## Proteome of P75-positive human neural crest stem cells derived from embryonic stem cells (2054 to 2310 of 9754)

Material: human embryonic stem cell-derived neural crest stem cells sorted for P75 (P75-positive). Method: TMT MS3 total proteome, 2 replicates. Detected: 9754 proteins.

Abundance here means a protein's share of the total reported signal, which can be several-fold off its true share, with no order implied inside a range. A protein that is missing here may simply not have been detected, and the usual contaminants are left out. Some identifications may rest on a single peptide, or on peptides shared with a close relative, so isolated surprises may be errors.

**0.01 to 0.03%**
* AAMP
* ACOT13
* ACOT9
* ACTR1A
* ADRM1
* AGPAT4
* AKT2
* ALDH3A2
* ANAPC1
* ANK2
* ANKLE2
* ANKRD17
* ANP32E
* APMAP
* ARHGEF1
* ARHGEF12
* ARID4B
* ATL3
* ATP1B3
* BAZ1A
* BCCIP
* BCKDHB
* BMS1
* BOP1
* BRD3
* BUD13
* CAMK2D
* CASP3
* CCDC47
* CCDC86
* CCNB1
* CD276
* CD2AP
* CD2BP2
* CDC27
* CELF2
* CETN2
* CGGBP1
* CHMP2B
* CHMP4A
* CIAPIN1
* CMBL
* CMPK1
* CMTR1
* COPS3
* CPNE1
* CPOX
* CPVL
* CRAT
* CSNK2B
* CTTNBP2NL
* CWC22
* CXADR
* DCTN4
* DDI2
* DDX47
* DENR
* DERA
* DHRS4
* DHTKD1
* DLGAP5
* DNAJC5
* DVL2
* EFNB1
* ELOA
* EMC1
* EML1
* EPHA2
* EPHX2
* EPM2AIP1
* ERLIN2
* EXOC3
* FARSA
* FBN2
* FHL3
* FKBP14
* FKBP2
* FNDC3A
* GABPA
* GAR1
* GCC2
* GFUS
* GIT1
* GIT2
* GMPPB
* GNA11
* GPKOW
* GRB2
* GRN
* GRSF1
* GSTZ1
* GTF3C3
* HDHD2
* HIP1R
* HMGCL
* IFT80
* IGFBP2
* INPPL1
* IPO4
* IRF2BPL
* IRGQ
* ITPA
* IWS1
* KIAA1143
* KRR1
* LEMD3
* LGALSL
* LNPK
* MAP7D1
* MCFD2
* MCMBP
* MED17
* MFN2
* MIA2
* MLEC
* MPHOSPH10
* MPHOSPH6
* MPHOSPH8
* MRPL16
* MRPL47
* MRPL58
* MRPS5
* MYH11
* MYO5A
* N4BP1
* NCLN
* NCSTN
* NDUFB6
* NDUFS3
* NDUFV3
* NEFH
* NIT2
* NKRF
* NOL6
* NOP14
* NPC1
* NT5C2
* NT5E
* NTPCR
* NUP210
* NUP88
* NUSAP1
* OAT
* OTULIN
* PALM
* PBK
* PBXIP1
* PCCB
* PCMT1
* PDHX
* PDK3
* PELO
* PEPD
* PHAX
* PHF10
* PHF5A
* PIP4K2C
* PNO1
* POLB
* POLR3A
* PPIF
* PPIL3
* PPM1F
* PPP3CA
* PPP6C
* PRCP
* PREPL
* PRIM1
* PRKAG1
* PRPH
* PRRC2B
* PSMB6
* PSMD8
* PSMF1
* PSPH
* PTBP3
* PTGES2
* PTPRZ1
* PURB
* PYM1
* RAB14
* RAB15
* RABL6
* RAPH1
* RASA1
* RBFOX2
* REPS1
* RGSL1
* RPL35
* RPS14
* RTN3
* SAMM50
* SAP18
* SCD
* SDHB
* SEC11A
* SEC13
* SEC22B
* SEC24D
* SEC62
* SELENOH
* SLC25A11
* SLC25A22
* SLC25A24
* SLC44A2
* SLFN5
* SMAP
* SMARCD1
* SMU1
* SNRPB2
* SNX18
* SPTBN4
* SQLE
* SRI
* SRSF7
* STAMBP
* STK39
* STRIP1
* STRN4
* SUMO2
* SUN2
* SYNE1
* TAF7
* TAGLN3
* TBL1X
* TBL2
* TCAF1
* TDP1
* TERF2IP
* TFG
* THUMPD3
* TKFC
* TMED10
* TRA2A
* TRIM24
* TRMT1L
* TRO
* TST
* TTC38
* TXNDC9
* TYMS
* U2AF1
* UBAP2
* UBE2C
* UBQLN4
* UBXN4
* UPF2
* USP15
* VDAC3
* VTA1
* WASL
* WDR36
* WIZ
* XXYLT1
* ZC3H7B
* ZNF512B
* ZNF618